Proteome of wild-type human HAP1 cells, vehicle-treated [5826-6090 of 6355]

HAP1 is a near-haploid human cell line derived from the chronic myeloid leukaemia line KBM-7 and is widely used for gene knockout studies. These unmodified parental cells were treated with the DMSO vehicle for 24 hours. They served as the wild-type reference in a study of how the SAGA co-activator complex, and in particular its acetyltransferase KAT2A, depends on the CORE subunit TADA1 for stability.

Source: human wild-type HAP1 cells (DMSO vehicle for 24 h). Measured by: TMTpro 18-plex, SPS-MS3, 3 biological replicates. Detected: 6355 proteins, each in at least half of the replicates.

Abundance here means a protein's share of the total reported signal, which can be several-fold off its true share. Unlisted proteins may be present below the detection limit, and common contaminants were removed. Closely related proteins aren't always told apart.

KIF13A (Kinesin-like protein KIF13A): 8.2 ppm; CWC25 (Pre-mRNA-splicing factor CWC25 homolog): 8.2 ppm; CLN5 (Bis(monoacylglycero)phosphate synthase CLN5): 8.2 ppm; NKTR (NK-tumor recognition protein): 8.1 ppm; PAAT (ATPase PAAT): 8.1 ppm; SHKBP1 (SH3KBP1-binding protein 1): 8.1 ppm; MEX3B/MEX3C (RNA-binding protein MEX3B): 8.1 ppm; BCL9 (B-cell CLL/lymphoma 9 protein): 8.1 ppm; DOLK (Dolichol kinase): 8.1 ppm; CAMK1D (Calcium/calmodulin-dependent protein kinase type 1D): 8.1 ppm; ZNF8 (Zinc finger protein 8): 8.1 ppm; TROAP (Tastin): 8.1 ppm; KBTBD7 (Kelch repeat and BTB domain-containing protein 7): 8 ppm; EML1 (Echinoderm microtubule-associated protein-like 1): 8 ppm; FBLN1 (Fibulin-1): 8 ppm; RNF10 (E3 ubiquitin-protein ligase RNF10): 8 ppm; PTP4A1 (Protein tyrosine phosphatase type IVA 1): 8 ppm; SEC11C (Signal peptidase complex catalytic subunit SEC11C): 8 ppm; FBXO45 (F-box/SPRY domain-containing protein 1): 8 ppm; MED13 (Mediator of RNA polymerase II transcription subunit 13): 8 ppm; ZNF404/ZNF420 (Zinc finger protein 404): 8 ppm; SH3BP5L (SH3 domain-binding protein 5-like): 8 ppm.
ZNF618 (Zinc finger protein 618): 7.9 ppm; PITPNC1 (Cytoplasmic phosphatidylinositol transfer protein 1): 7.9 ppm; PCBD2 (Pterin-4-alpha-carbinolamine dehydratase 2): 7.9 ppm; EAF1/EAF2 (ELL-associated factor 1): 7.9 ppm; DOCK1 (Dedicator of cytokinesis protein 1): 7.9 ppm; UNC119 (Protein unc-119 homolog A): 7.9 ppm; SSBP4 (Single-stranded DNA-binding protein 4): 7.8 ppm; MB21D2 (Nucleotidyltransferase MB21D2): 7.8 ppm; AP5B1 (AP-5 complex subunit beta-1): 7.8 ppm; MBD4 (Methyl-CpG-binding domain protein 4): 7.8 ppm; MMADHC (Cobalamin trafficking protein CblD): 7.8 ppm; ITFG2 (KICSTOR complex protein ITFG2): 7.8 ppm; LIG4 (DNA ligase 4): 7.8 ppm; ANKRD16 (Ankyrin repeat domain-containing protein 16): 7.8 ppm; GAN (Gigaxonin): 7.8 ppm; CCNY (Cyclin-Y): 7.7 ppm; AEN (Apoptosis-enhancing nuclease): 7.7 ppm; SNRNP35 (U11/U12 small nuclear ribonucleoprotein 35 kDa protein): 7.7 ppm; RAB3IL1 (Guanine nucleotide exchange factor for Rab-3A): 7.7 ppm; SLC6A6 (Sodium- and chloride-dependent taurine transporter): 7.7 ppm; KDM4A (Lysine-specific demethylase 4A): 7.7 ppm; MPV17L2 (Mpv17-like protein 2): 7.7 ppm.
BCL7C (B-cell CLL/lymphoma 7 protein family member C): 7.6 ppm; BLOC1S2 (Biogenesis of lysosome-related organelles complex 1 subunit 2): 7.6 ppm; SOCS2 (Suppressor of cytokine signaling 2): 7.6 ppm; HSPA13 (Heat shock 70 kDa protein 13): 7.6 ppm; AGAP1 (Arf-GAP with GTPase, ANK repeat and PH domain-containing protein 1): 7.6 ppm; ZNHIT1 (Zinc finger HIT domain-containing protein 1): 7.6 ppm; CDK17 (Cyclin-dependent kinase 17): 7.6 ppm; JMJD1C (Probable JmjC domain-containing histone demethylation protein 2C): 7.6 ppm; ARID5B (AT-rich interactive domain-containing protein 5B): 7.6 ppm; VPS54 (Vacuolar protein sorting-associated protein 54): 7.5 ppm; CXorf38 (Uncharacterized protein CXorf38): 7.5 ppm; LYRM2 (LYR motif-containing protein 2): 7.5 ppm; DOK1 (Docking protein 1): 7.5 ppm; MED22 (Mediator of RNA polymerase II transcription subunit 22): 7.5 ppm; OGFOD3 (2-oxoglutarate and iron-dependent oxygenase domain-containing protein 3): 7.5 ppm; GIGYF1 (GRB10-interacting GYF protein 1): 7.5 ppm; MAPKAP1 (Target of rapamycin complex 2 subunit MAPKAP1): 7.5 ppm; AHCYL2 (Adenosylhomocysteinase 3): 7.5 ppm; RNF4 (E3 ubiquitin-protein ligase RNF4): 7.5 ppm; HOXB4 (Homeobox protein Hox-B4): 7.4 ppm; METTL26 (Methyltransferase-like 26): 7.4 ppm; COQ3 (Ubiquinone biosynthesis O-methyltransferase, mitochondrial): 7.4 ppm.
ZNF593 (Zinc finger protein 593): 7.4 ppm; CCNC (Cyclin-C): 7.4 ppm; CHMP6 (Charged multivesicular body protein 6): 7.4 ppm; ARHGEF16 (Rho guanine nucleotide exchange factor 16): 7.4 ppm; CINP (Cyclin-dependent kinase 2-interacting protein): 7.4 ppm; MOB3A (MOB kinase activator 3A): 7.4 ppm; CDAN1 (Codanin-1): 7.4 ppm; HOMER3 (Homer protein homolog 3): 7.4 ppm; TM9SF1 (Transmembrane 9 superfamily member 1): 7.3 ppm; HDAC4 (Histone deacetylase 4): 7.3 ppm; PIGO (GPI ethanolamine phosphate transferase 3, catalytic subunit): 7.3 ppm; CST3 (Cystatin-C): 7.3 ppm; WDR91 (WD repeat-containing protein 91): 7.3 ppm; TMCO6 (Transmembrane and coiled-coil domain-containing protein 6): 7.3 ppm; PET117 (Protein PET117 homolog, mitochondrial): 7.3 ppm; FEM1A (Protein fem-1 homolog A): 7.3 ppm; SLC35F2 (Solute carrier family 35 member F2): 7.3 ppm; SNAPC1 (snRNA-activating protein complex subunit 1): 7.3 ppm; CDC34 (Ubiquitin-conjugating enzyme E2 R1): 7.2 ppm; PDK3 ([Pyruvate dehydrogenase (acetyl-transferring)] kinase isozyme 3, mitochondrial): 7.2 ppm; SIN3B (Paired amphipathic helix protein Sin3b): 7.2 ppm; NAA30 (N-alpha-acetyltransferase 30): 7.2 ppm.
ATF7 (Cyclic AMP-dependent transcription factor ATF-7): 7.2 ppm; ABL2 (Tyrosine-protein kinase ABL2): 7.2 ppm; TRIM58 (E3 ubiquitin-protein ligase TRIM58): 7.2 ppm; VPS13D (Intermembrane lipid transfer protein VPS13D): 7.2 ppm; HSPBAP1 (HSPB1-associated protein 1): 7.2 ppm; ASXL1 (Polycomb group protein ASXL1): 7.2 ppm; TAOK2 (Serine/threonine-protein kinase TAO2): 7.2 ppm; MACO1 (Macoilin): 7.1 ppm; ERICH1 (Glutamate-rich protein 1): 7.1 ppm; BRPF1 (Peregrin): 7.1 ppm; PDE1B (Dual specificity calcium/calmodulin-dependent 3',5'-cyclic nucleotide phosphodiesterase 1B): 7.1 ppm; FHIP1B (FHF complex subunit HOOK-interacting protein 1B): 7 ppm; C2CD4C (C2 calcium-dependent domain-containing protein 4C): 7 ppm; IGSF3 (Immunoglobulin superfamily member 3): 7 ppm; PET100 (Protein PET100 homolog, mitochondrial): 7 ppm; TTC17 (Tetratricopeptide repeat protein 17): 7 ppm; ZBTB40 (Zinc finger and BTB domain-containing protein 40): 7 ppm; NEU1 (Sialidase-1): 7 ppm; IFT122 (Intraflagellar transport protein 122 homolog): 7 ppm; ZFX/ZFY (Zinc finger X-chromosomal protein): 7 ppm; TRPC4AP (Short transient receptor potential channel 4-associated protein): 7 ppm; RASSF3 (Ras association domain-containing protein 3): 7 ppm.
CALCOCO1 (Calcium-binding and coiled-coil domain-containing protein 1): 7 ppm; SRD5A3 (Polyprenal reductase): 7 ppm; SH3BGRL2 (SH3 domain-binding glutamic acid-rich-like protein 2): 6.9 ppm; MTFP1 (Mitochondrial fission process protein 1): 6.9 ppm; VWA1 (von Willebrand factor A domain-containing protein 1): 6.9 ppm; BRWD3 (Bromodomain and WD repeat-containing protein 3): 6.9 ppm; INPP4A (Inositol polyphosphate-4-phosphatase type I A): 6.9 ppm; TIMM10B (Mitochondrial import inner membrane translocase subunit Tim10 B): 6.9 ppm; MTMR14 (Phosphatidylinositol-3,5-bisphosphate 3-phosphatase MTMR14): 6.9 ppm; DYNC2I2 (Cytoplasmic dynein 2 intermediate chain 2): 6.9 ppm; SERINC3 (Serine incorporator 3): 6.9 ppm; CLDND1 (Claudin domain-containing protein 1): 6.9 ppm; HOXA13/HOXC13 (Homeobox protein Hox-A13): 6.9 ppm; TM2D3 (TM2 domain-containing protein 3): 6.9 ppm; MPP2 (MAGUK p55 subfamily member 2): 6.9 ppm; LBH (Protein LBH): 6.9 ppm; TBC1D1 (TBC1 domain family member 1): 6.8 ppm; JAG2 (Protein jagged-2): 6.8 ppm; TMEM41B (Transmembrane protein 41B): 6.8 ppm; DNAL1 (Dynein axonemal light chain 1): 6.8 ppm; RIOK3 (Serine/threonine-protein kinase RIO3): 6.8 ppm; EFR3B (Protein EFR3 homolog B): 6.8 ppm.
FMNL2 (Formin-like protein 2): 6.8 ppm; ATF1 (Cyclic AMP-dependent transcription factor ATF-1): 6.8 ppm; FASTKD3 (FAST kinase domain-containing protein 3, mitochondrial): 6.8 ppm; SLIT2 (Slit homolog 2 protein): 6.8 ppm; FCHSD2 (F-BAR and double SH3 domains protein 2): 6.8 ppm; LAGE3 (EKC/KEOPS complex subunit LAGE3): 6.8 ppm; NRDE2 (Nuclear exosome regulator NRDE2): 6.7 ppm; ZNF845 (Zinc finger protein 845): 6.7 ppm; TRIM14 (Tripartite motif-containing protein 14): 6.7 ppm; EIF2AK1 (Eukaryotic translation initiation factor 2-alpha kinase 1): 6.7 ppm; CCPG1 (Cell cycle progression protein 1): 6.7 ppm; YIPF4 (Protein YIPF4): 6.7 ppm; ARHGAP11A/ARHGAP11B (Rho GTPase-activating protein 11A): 6.6 ppm; GULP1 (PTB domain-containing engulfment adapter protein 1): 6.6 ppm; PRKD1 (Serine/threonine-protein kinase D1): 6.6 ppm; NEIL2 (Endonuclease 8-like 2): 6.6 ppm; PHAF1 (Phagosome assembly factor 1): 6.6 ppm; FAM118A (Protein FAM118A): 6.6 ppm; RPL36AL (Ribosomal protein eL42-like): 6.6 ppm; INTU (Protein inturned): 6.6 ppm; COX16 (Cytochrome c oxidase assembly protein COX16 homolog, mitochondrial): 6.6 ppm; SLU7 (Pre-mRNA-splicing factor SLU7): 6.6 ppm.
EPN2 (Epsin-2): 6.6 ppm; ALG13 (UDP-N-acetylglucosamine transferase subunit ALG13): 6.6 ppm; SLC15A4 (Solute carrier family 15 member 4): 6.6 ppm; NCOA4 (Nuclear receptor coactivator 4): 6.6 ppm; ZCRB1 (Zinc finger CCHC-type and RNA-binding motif-containing protein 1): 6.5 ppm; MED19 (Mediator of RNA polymerase II transcription subunit 19): 6.5 ppm; DHRS1 (Dehydrogenase/reductase SDR family member 1): 6.5 ppm; DCAF6 (DDB1- and CUL4-associated factor 6): 6.5 ppm; SMAD3 (Mothers against decapentaplegic homolog 3): 6.5 ppm; SASH1 (SAM and SH3 domain-containing protein 1): 6.5 ppm; PANK2 (Pantothenate kinase 2, mitochondrial): 6.5 ppm; TRAF4 (TNF receptor-associated factor 4): 6.5 ppm; CCDC91 (Coiled-coil domain-containing protein 91): 6.4 ppm; SNRNP48 (U11/U12 small nuclear ribonucleoprotein 48 kDa protein): 6.4 ppm; RPL39P5/RPL39 (Putative ribosomal protein eL39-like 5): 6.4 ppm; DEGS1 (Sphingolipid delta(4)-desaturase DES1): 6.4 ppm; RELL1 (RELT-like protein 1): 6.3 ppm; MAPRE3 (Microtubule-associated protein RP/EB family member 3): 6.3 ppm; MKNK1 (MAP kinase-interacting serine/threonine-protein kinase 1): 6.3 ppm; DNMBP (Dynamin-binding protein): 6.3 ppm; ZFYVE1 (Zinc finger FYVE domain-containing protein 1): 6.3 ppm; SLC16A10 (Monocarboxylate transporter 10): 6.3 ppm.
LZTS2 (Leucine zipper putative tumor suppressor 2): 6.3 ppm; LRP4 (Low-density lipoprotein receptor-related protein 4): 6.3 ppm; DHRS13 (Dehydrogenase/reductase SDR family member 13): 6.3 ppm; BACH1 (Transcription regulator protein BACH1): 6.3 ppm; ACSS1 (Acetyl-coenzyme A synthetase 2-like, mitochondrial): 6.3 ppm; SPINT2 (Kunitz-type protease inhibitor 2): 6.3 ppm; ZNHIT3 (Zinc finger HIT domain-containing protein 3): 6.2 ppm; ZDHHC17 (Palmitoyltransferase ZDHHC17): 6.2 ppm; TXNDC16 (Thioredoxin domain-containing protein 16): 6.2 ppm; COL2A1 (Collagen alpha-1(II) chain): 6.2 ppm; SLC12A7 (Solute carrier family 12 member 7): 6.2 ppm; GDPGP1 (GDP-D-glucose phosphorylase 1): 6.2 ppm; RPAIN (RPA-interacting protein): 6.2 ppm; HDAC7 (Histone deacetylase 7): 6.2 ppm; DNAJB2 (DnaJ homolog subfamily B member 2): 6.1 ppm; DERPC (Decreased expression in renal and prostate cancer protein): 6.1 ppm; USP33 (Ubiquitin carboxyl-terminal hydrolase 33): 6.1 ppm; JTB (Protein JTB): 6.1 ppm; SLC25A35 (Solute carrier family 25 member 35): 6.1 ppm; SLC25A52/SLC25A51 (Mitochondrial nicotinamide adenine dinucleotide transporter SLC25A52): 6.1 ppm; KIF18B (Kinesin-like protein KIF18B): 6.1 ppm; KBTBD11 (Kelch repeat and BTB domain-containing protein 11): 6.1 ppm.
APOL2 (Apolipoprotein L2): 6.1 ppm; WRAP73 (WD repeat-containing protein WRAP73): 6.1 ppm; NPAT (Protein NPAT): 6.1 ppm; CAPN7 (Calpain-7): 6.1 ppm; MADD (MAP kinase-activating death domain protein): 6.1 ppm; FLCN (Folliculin): 6.1 ppm; RBPMS2 (RNA-binding protein with multiple splicing 2): 6.1 ppm; VRK3 (Serine/threonine-protein kinase VRK3): 6.1 ppm; HMOX1 (Heme oxygenase 1): 6 ppm; ZNF732/ZNF141/ZNF718/… (Zinc finger protein 732): 6 ppm; OTUD5 (OTU domain-containing protein 5): 6 ppm; SMG7 (Nonsense-mediated mRNA decay factor SMG7): 6 ppm; ACSF2 (Medium-chain acyl-CoA ligase ACSF2, mitochondrial): 6 ppm; APEX2 (DNA-(apurinic or apyrimidinic site) endonuclease 2): 6 ppm; GFER (FAD-linked sulfhydryl oxidase ALR): 6 ppm; POU3F1/POU3F2/POU3F3 (POU domain, class 3, transcription factor 1): 6 ppm; XPA (DNA repair protein complementing XP-A cells): 6 ppm; DPM3 (Dolichol-phosphate mannosyltransferase subunit 3): 6 ppm; KLHDC10 (Kelch domain-containing protein 10): 6 ppm; CCDC186 (Coiled-coil domain-containing protein 186): 6 ppm; TYMP (Thymidine phosphorylase): 6 ppm; IPO13 (Importin-13): 6 ppm.
GLI2 (Zinc finger protein GLI2): 5.9 ppm; TXNRD3 (Thioredoxin reductase 3): 5.9 ppm; GPRC5B (G-protein coupled receptor family C group 5 member B): 5.9 ppm; CRACR2A (EF-hand calcium-binding domain-containing protein 4B): 5.9 ppm; MYC (Myc proto-oncogene protein): 5.9 ppm; TEAD4 (Transcriptional enhancer factor TEF-3): 5.9 ppm; ARFGEF3 (Brefeldin A-inhibited guanine nucleotide-exchange protein 3): 5.9 ppm; CPAP (Centrosomal P4.1-associated protein): 5.9 ppm; C2CD2L (Phospholipid transfer protein C2CD2L): 5.9 ppm; ASXL2 (Putative Polycomb group protein ASXL2): 5.8 ppm; CHSY1 (Chondroitin sulfate synthase 1): 5.8 ppm; TXNL4B (Thioredoxin-like protein 4B): 5.8 ppm; MED11 (Mediator of RNA polymerase II transcription subunit 11): 5.8 ppm; CCDC77 (Coiled-coil domain-containing protein 77): 5.8 ppm; TAF3 (Transcription initiation factor TFIID subunit 3): 5.8 ppm; TBC1D10A (TBC1 domain family member 10A): 5.8 ppm; SCAI (Protein SCAI): 5.8 ppm; PAGR1 (PAXIP1-associated glutamate-rich protein 1): 5.8 ppm; TMUB1 (Transmembrane and ubiquitin-like domain-containing protein 1): 5.8 ppm; CLN6 (Ceroid-lipofuscinosis neuronal protein 6): 5.7 ppm; TENT2 (Poly(A) RNA polymerase GLD2): 5.7 ppm; POP5 (Ribonuclease P/MRP protein subunit POP5): 5.7 ppm.
DLG5 (Disks large homolog 5): 5.7 ppm; RBMX2 (RNA-binding motif protein, X-linked 2): 5.6 ppm; MYADM (Myeloid-associated differentiation marker): 5.6 ppm; RABGAP1L (Rab GTPase-activating protein 1-like): 5.6 ppm; ZIC5/ZIC4/ZIC1/… (Zinc finger protein ZIC 5): 5.6 ppm; GGT7 (Glutathione hydrolase 7): 5.6 ppm; MRC2 (C-type mannose receptor 2): 5.6 ppm; SREBF2 (Sterol regulatory element-binding protein 2): 5.6 ppm; ATP8A1 (Phospholipid-transporting ATPase IA): 5.6 ppm; PDE6D (Retinal rod rhodopsin-sensitive cGMP 3',5'-cyclic phosphodiesterase subunit delta): 5.6 ppm; DOCK9 (Dedicator of cytokinesis protein 9): 5.5 ppm; RUFY3 (Protein RUFY3): 5.5 ppm; ZNF324B/ZNF324 (Zinc finger protein 324B): 5.5 ppm; AP5M1 (AP-5 complex subunit mu-1): 5.5 ppm; RNF138 (E3 ubiquitin-protein ligase RNF138): 5.5 ppm; BOLA3 (BolA-like protein 3): 5.5 ppm; PPP2R5A (Serine/threonine-protein phosphatase 2A 56 kDa regulatory subunit alpha isoform): 5.4 ppm; ABCD4 (Lysosomal cobalamin transporter ABCD4): 5.4 ppm; TGIF2/TGIF1 (Homeobox protein TGIF2): 5.4 ppm; LMBR1/LMBR1L (Limb region 1 protein homolog): 5.4 ppm; GON4L (GON-4-like protein): 5.4 ppm; PMM1 (Phosphomannomutase 1): 5.4 ppm.
SUV39H1 (Histone-lysine N-methyltransferase SUV39H1): 5.4 ppm.